Danio rerio adss1 Adenylosuccinate synthetase isozyme 1

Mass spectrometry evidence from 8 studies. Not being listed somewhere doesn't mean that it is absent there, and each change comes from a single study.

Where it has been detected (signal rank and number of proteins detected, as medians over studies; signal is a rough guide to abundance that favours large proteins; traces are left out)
- larval trunk  rank 270 of 5700 (1 study)
- larva  rank 380 of 3500 (2 studies, 32 to 720)
- embryo  rank 990 of 7700 (1 study)
- heart  rank 410 of 1200 (1 study)
- sperm  rank 980 of 4700 (1 study)
- heart atrium  rank 520 of 830 (1 study)

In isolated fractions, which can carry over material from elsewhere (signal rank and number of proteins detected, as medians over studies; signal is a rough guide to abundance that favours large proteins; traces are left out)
- skeletal muscle, mitochondria  rank 86 of 1100 (1 study)